## BCAS3, BCAS3 microtubule associated cell migration factor, Homo sapiens (entries 1 to 177 of 355)

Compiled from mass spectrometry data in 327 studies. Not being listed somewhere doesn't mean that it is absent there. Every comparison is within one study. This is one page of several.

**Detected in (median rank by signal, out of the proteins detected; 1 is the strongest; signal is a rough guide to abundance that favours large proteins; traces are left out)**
• cultured adipocytes; no. 1100 of 6000 (1 study)
• premotor cortex; no. 1200 of 3700 (1 study)
• prefrontal cortex; no. 2000 of 8500 (1 study)
• blastocyst; no. 1600 of 5800 (1 study)
• entorhinal cortex; no. 1500 of 4800 (1 study)
• temporal cortex; no. 1500 of 4800 (2 studies, 1400 to 1600)
• cancer cell lines; no. 2000 of 7300 (1 study)
• white matter; no. 1700 of 5200 (2 studies, 1000 to 2400)
• VL-17A cells; no. 2000 of 6100 (1 study)
• colon cancer cells; no. 2100 of 6100 (1 study)
• motor cortex; no. 1500 of 3000 (1 study)
• cerebral cortex; no. 2100 of 5500 (5 studies, 1900 to 3300)
• tear fluid; no. 1600 of 3200 (2 studies, 1000 to 2200)
• hippocampus; no. 1800 of 4200 (3 studies, 1500 to 3600)
• mesangial cells; no. 2400 of 6800 (1 study)
• JJN-3 cells; no. 2600 of 8400 (1 study)
• peripheral blood leukocytes; no. 1800 of 4100 (1 study)
• ERα-CALUX cells; no. 2000 of 4700 (1 study)
• trophectoderm-like cells; no. 2800 of 8600 (1 study)
• medulloblastoma tumor; no. 2800 of 8300 (1 study)
• temporal lobe; no. 1900 of 3800 (1 study)
• C3A cells; no. 1900 of 3400 (1 study)
• middle temporal gyrus; no. 1800 of 3200 (1 study)
• SK-MEL-28 cells; no. 3400 of 11000 (1 study)
• cerebellum; no. 2000 of 3700 (3 studies, 1600 to 2600)
• MRC-5 cells; no. 2500 of 5900 (1 study)
• platelets; no. 2000 of 3500 (2 studies, 1600 to 2400)
• frontal cortex; no. 2000 of 3700 (3 studies, 1700 to 2700)
• sensorimotor cortex; no. 1900 of 3200 (1 study)
• AML cells; no. 2600 of 5700 (2 studies, 1800 to 3300)
• HFFF-TERT fibroblasts (Homo sapiens with Human betaherpesvirus 5); no. 2900 of 7000 (2 studies, 2400 to 3300)
• neutrophils; no. 1900 of 2900 (1 study)
• RC-K8 cells; no. 3100 of 7800 (1 study)
• MRC-5 cells (Homo sapiens with Simian adenovirus Y25 with Severe acute respiratory syndrome coronavirus 2); no. 2700 of 5900 (1 study)
• MCF7 and T47D cells; no. 3000 of 7400 (1 study)
• bone marrow mesenchymal stem cells; no. 2600 of 5500 (2 studies, 540 to 4700)
• iPSC-derived midbrain progenitor cells; no. 2900 of 6700 (1 study)
• medulloblastoma; no. 3200 of 7700 (2 studies, 2700 to 3600)
• iPSC-derived retinal pigment epithelium; no. 3200 of 7600 (1 study)
• substantia nigra; no. 2600 of 5000 (2 studies)
• MDA-MB-468 cells; no. 3800 of 11000 (1 study)
• HFFF2 cells; no. 3000 of 6700 (1 study)
• fibroblasts (Homo sapiens with human cytomegalovirus); no. 3000 of 6600 (1 study)
• iPSC-derived astrocytes; no. 3100 of 6900 (2 studies, 3100 to 3200)
• brain; no. 2600 of 4700 (5 studies, 1600 to 3400)
• Kasumi-1 cells; no. 2500 of 4500 (1 study)
• synovial fibroblasts; no. 2900 of 6000 (1 study)
• D283 Med cells; no. 3700 of 9600 (1 study)
• olfactory bulb; no. 2200 of 3300 (1 study)
• HFFF2 cells (Homo sapiens with Human betaherpesvirus 5); no. 3200 of 6800 (1 study)
• bone marrow mesenchymal stromal cells; no. 3000 of 5800 (1 study)
• NCI-H929 cells; no. 3600 of 8500 (1 study)
• occipital cortex; no. 2400 of 3800 (1 study)
• MCF-7 cells; no. 3400 of 7200 (13 studies, middle half 2500 to 4000)
• parietal cortex; no. 2400 of 3700 (1 study)
• MIA PaCa-2 cells; no. 3400 of 7000 (3 studies, 3200 to 5400)
• brainstem; no. 2600 of 4000 (1 study)
• Jurkat cells; no. 3600 of 7600 (4 studies, 2400 to 4600)
• SK-MEL-2 cells; no. 3300 of 6600 (1 study)
• NALM-6 cells; no. 3700 of 8100 (1 study)
• Ewing sarcoma cells; no. 3600 of 7300 (1 study)
• tumor; no. 3300 of 6200 (1 study)
• PC-3 cells; no. 3700 of 7500 (5 studies, 2900 to 4400)
• glioblastoma; no. 3900 of 8300 (2 studies, 3700 to 4100)
• renal proximal tubular epithelial cells (Homo sapiens with BK polyomavirus); no. 3500 of 6400 (1 study)
• trophoblast stem cells; no. 2900 of 4400 (1 study)
• OCI-AML3 cells; no. 2900 of 4300 (1 study)
• kidney; no. 3500 of 6400 (1 study)
• mesenchymal stem cells; no. 3600 of 6900 (2 studies, 3200 to 4000)
• LS180 cells; no. 4500 of 11000 (1 study)
• prostate cancer organoids; no. 3700 of 7100 (1 study)
• NCI-H660 cells; no. 4200 of 9500 (1 study)
• skin organoid epidermis; no. 3700 of 7100 (1 study)
• LX-2 cells; no. 3700 of 7300 (2 studies, 3200 to 4300)
• T47D cells; no. 3300 of 5700 (2 studies, 2600 to 4000)
• LNCaP cells; no. 4100 of 8800 (1 study)
• mammary xenograft tumor (Homo sapiens with Mus musculus); no. 3900 of 8100 (1 study)
• THP-1 macrophages; no. 3700 of 7100 (1 study)
• LM2 cells; no. 3800 of 7400 (1 study)
• renal proximal tubular epithelial cells; no. 3500 of 6400 (1 study)
• COR-L24 cells; no. 4100 of 8500 (1 study)
• A549-hACE2 cells; no. 3600 of 6700 (1 study)
• melanoma cells; no. 3800 of 7400 (1 study)
• Ramos cells; no. 3700 of 6800 (1 study)
• thoracic aorta; no. 3700 of 6800 (1 study)
• blood neutrophils; no. 3200 of 5000 (1 study)
• sperm; no. 3700 of 6800 (2 studies, 2900 to 4500)
• Flp-In 293 cells; no. 3900 of 7700 (1 study)
• LP-1 cells; no. 4100 of 8100 (1 study)
• A549-hACE2 cells (Homo sapiens with Severe acute respiratory syndrome coronavirus 2); no. 3700 of 6700 (1 study)
• K029A cells; no. 3700 of 6600 (1 study)
• THP-1 macrophages (Homo sapiens with Vaccinia virus); no. 3800 of 7200 (1 study)
• induced neurons; no. 4000 of 7800 (2 studies, 3800 to 4200)
• high-grade glioma; no. 3100 of 4600 (1 study)
• cultured cancer cells; no. 4200 of 8300 (1 study)
• BT-474 cells; no. 3600 of 6100 (3 studies, 2800 to 3800)
• iPSC-derived microglia; no. 3700 of 6500 (1 study)
• cardiac endothelial cells; no. 4200 of 8400 (1 study)
• OPM-2 cells; no. 4100 of 8100 (1 study)
• blood outgrowth endothelial cells; no. 4200 of 8300 (1 study)
• OVCAR-8 cells; no. 3700 of 6300 (2 studies, 2900 to 4500)
• dermal microvascular endothelial cells; no. 3800 of 6700 (2 studies, 3200 to 4400)
• osteoblasts; no. 3900 of 7100 (1 study)
• hepatic stellate cells; no. 3700 of 6400 (1 study)
• A375 cells; no. 4200 of 8100 (3 studies, 3800 to 5300)
• MD55A3 cells; no. 4100 of 7700 (1 study)
• liver; no. 3900 of 7000 (3 studies, 3800 to 4100)
• organotypic epidermis; no. 3800 of 6700 (1 study)
• liver sinusoidal endothelial cells; no. 3900 of 6800 (1 study)
• perirhinal cortex; no. 3300 of 4900 (1 study)
• T-ALL cells; no. 4000 of 7500 (1 study)
• SUM159PT cells; no. 3500 of 5600 (1 study)
• HUVEC; no. 4300 of 8500 (3 studies, 4100 to 4600)
• iPSC-derived neurons; no. 4300 of 8200 (2 studies, 3700 to 4800)
• dermal fibroblasts; no. 4000 of 7100 (2 studies, 3200 to 4800)
• CD34+ hematopoietic stem/progenitor cells; no. 4000 of 7000 (1 study)
• iPSC-derived macrophages; no. 4100 of 7200 (2 studies, 2700 to 5400)
• QBI-293 cells; no. 4000 of 7000 (1 study)
• kidney tubular epithelial cells; no. 4600 of 9200 (1 study)
• ARPE-19 cells; no. 4400 of 8300 (1 study)
• iPSC-derived neuronal cells; no. 4200 of 7600 (1 study)
• breast tumor; no. 3700 of 5800 (2 studies, 3200 to 4200)
• synovial membrane; no. 4100 of 7000 (1 study)
• A-498 cells; no. 4200 of 7400 (1 study)
• A549 cells; no. 4200 of 7500 (12 studies, middle half 4000 to 4300)
• CA1 region of hippocampus; no. 3600 of 5300 (1 study)
• MDA-MB-231-LM2 cells; no. 3700 of 5600 (1 study)
• peripheral blood mononuclear cells; no. 3900 of 6100 (2 studies, 3600 to 4100)
• U2OS cells; no. 4400 of 8000 (5 studies, 2900 to 5100)
• lung endothelial cells; no. 4600 of 8500 (1 study)
• endothelial colony forming cells; no. 4500 of 8300 (1 study)
• Flp-In T-REx 293 cells; no. 4500 of 8300 (1 study)
• colorectal tumor; no. 4500 of 8000 (2 studies, 3800 to 5200)
• differentiated neural progenitor cells; no. 3800 of 5900 (1 study)
• TEX cells; no. 4100 of 6800 (1 study)
• HEK293T cells; no. 4400 of 7700 (12 studies, middle half 3600 to 5000)
• liver endothelial cells; no. 4600 of 8400 (1 study)
• EA.hy926 cells; no. 4500 of 7900 (2 studies, 4300 to 4700)
• Hs 578T cells; no. 3800 of 5500 (1 study)
• MV4-11 cells; no. 4200 of 6700 (3 studies, 2300 to 5400)
• HCT116 cells; no. 4600 of 8100 (8 studies, middle half 4000 to 5200)
• 1321N1 cells; no. 5400 of 11000 (1 study)
• pancreatic neuroendocrine neoplasm; no. 4300 of 7000 (1 study)
• lung; no. 5100 of 9800 (2 studies, 4400 to 5800)
• iPSC-derived neural cells; no. 4700 of 8300 (1 study)
• granulosa cells; no. 3900 of 5700 (1 study)
• fibroblasts; no. 4000 of 6000 (2 studies, 3200 to 4900)
• A2780 cells; no. 4500 of 7300 (1 study)
• cerebral organoids; no. 4400 of 7200 (4 studies, 4200 to 4700)
• pancreatic islets; no. 4300 of 6900 (1 study)
• luminal progenitor cells; no. 4000 of 5800 (1 study)
• HFFF-TERT fibroblasts (Homo sapiens with human cytomegalovirus); no. 4000 of 5800 (1 study)
• HEK293 cells; no. 4500 of 7200 (22 studies, middle half 3500 to 4800)
• SNU-423 cells; no. 4300 of 6600 (1 study)
• 293T cells; no. 4600 of 7600 (1 study)
• DAOY cells; no. 4400 of 7000 (1 study)
• SaOS-2 cells; no. 4400 of 7000 (1 study)
• induced pluripotent stem cells; no. 5200 of 9600 (3 studies, 4400 to 6500)
• lymphoma cell lines; no. 5100 of 9100 (1 study)
• articular chondrocytes; no. 4500 of 7200 (1 study)
• pericytes (Homo sapiens with Human immunodeficiency virus 1 with Severe acute respiratory syndrome coronavirus 2); no. 4300 of 6500 (1 study)
• cortical organoids; no. 4200 of 6100 (1 study)
• HEK293 Flp-In cells; no. 4900 of 8400 (1 study)
• pericytes; no. 4300 of 6500 (1 study)
• MDA-MB-231 cells; no. 4200 of 6200 (7 studies, 3700 to 5900)
• embryonic stem cells; no. 5200 of 9300 (2 studies, 4500 to 5800)
• iPSC-derived dopaminergic neurons; no. 5000 of 8800 (1 study)
• BLM cells; no. 4700 of 7700 (1 study)
• kidney tubulointerstitium; no. 4400 of 6800 (1 study)
• A549-ACE2 cells (Homo sapiens with Severe acute respiratory syndrome coronavirus 2); no. 4300 of 6300 (1 study)
• embryoid bodies; no. 5300 of 9500 (1 study)
• skin fibroblasts; no. 4600 of 7300 (2 studies, 3900 to 5400)
• MM.1S cells; no. 4800 of 7600 (2 studies, 4700 to 4900)
• aortic endothelial cells; no. 5000 of 8600 (1 study)
• pericytes (Homo sapiens with Severe acute respiratory syndrome coronavirus 2); no. 4400 of 6500 (1 study)
• 293T cells (Homo sapiens with Severe acute respiratory syndrome coronavirus 2); no. 4800 of 7600 (1 study)
• A549-ACE2 cells; no. 4300 of 6300 (1 study)